Blue-native band 2 of Arabidopsis thylakoids: kea3-1 expressing KEA3.3-GFP versus kea3-1

KEA3 is a K+/H+ antiporter in the thylakoid membrane that exports protons from the lumen, adjusting the split of the proton motive force between pH gradient and membrane potential. The kea3-1 T-DNA mutant was compared with the mutant expressing GFP-tagged KEA3.3, a KEA3 splice variant, from the native promoter. Leaf thylakoids were solubilized with dodecyl maltoside, separated by blue-native gel electrophoresis, and one band was analysed by mass spectrometry.

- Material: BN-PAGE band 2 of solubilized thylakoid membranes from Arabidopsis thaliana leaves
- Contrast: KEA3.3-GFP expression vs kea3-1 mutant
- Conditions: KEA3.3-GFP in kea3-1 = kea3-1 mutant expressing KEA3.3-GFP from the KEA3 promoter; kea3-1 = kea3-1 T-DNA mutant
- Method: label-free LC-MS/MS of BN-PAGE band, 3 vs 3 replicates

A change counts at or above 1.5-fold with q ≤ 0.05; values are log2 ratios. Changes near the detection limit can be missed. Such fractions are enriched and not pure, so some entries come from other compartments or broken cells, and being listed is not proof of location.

Of 400 proteins tested, 4 were higher and 2 lower in “KEA3.3-GFP in kea3-1” than in “kea3-1”.

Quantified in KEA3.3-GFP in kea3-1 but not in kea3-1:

| gene name | protein | replicates detected |
| --- | --- | --- |
| KEA3 | K(+) efflux antiporter 3, chloroplastic | 3/3 |
| TATA | Sec-independent protein translocase protein TATA, chloroplastic | 3/3 |
| RPS1 | Small ribosomal subunit protein bS1c | 3/3 |
| At3g43540 | Initiation factor 4F subunit (DUF1350) | 3/3 |

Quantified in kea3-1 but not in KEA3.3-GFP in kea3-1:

| id | protein name | replicates detected |
| --- | --- | --- |
| GET3B/GET3C | ATPase GET3B | 3/3 |
| AT2G32640 | SUPPRESSOR OF ZEAXANTHIN-LESS 1,lycopene beta-cylcase | 3/3 |

KEA3 is found only in the complemented line, as are the Tat translocase subunit TATA and the plastid ribosomal protein S1, while lycopene beta-cyclase and GET3B are detected only in the mutant. Apart from KEA3, these are presence-or-absence calls for minor proteins in a gel band and should be treated as tentative.